== PF3D7_0903600.1 (Uncharacterized protein) in Plasmodium falciparum ==

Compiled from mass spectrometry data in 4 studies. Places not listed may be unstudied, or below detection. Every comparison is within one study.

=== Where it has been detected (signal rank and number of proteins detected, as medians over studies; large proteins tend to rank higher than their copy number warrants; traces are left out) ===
- cultured cells: rank 980 of 4100 (1 study)
- stage V gametocytes: rank 1100 of 2300 (1 study)
- gametocytes: rank 2000 of 3300 (2 studies, 1200 to 2700)
- asexual blood stage (Plasmodium falciparum with Homo sapiens): rank 4000 of 5900 (1 study)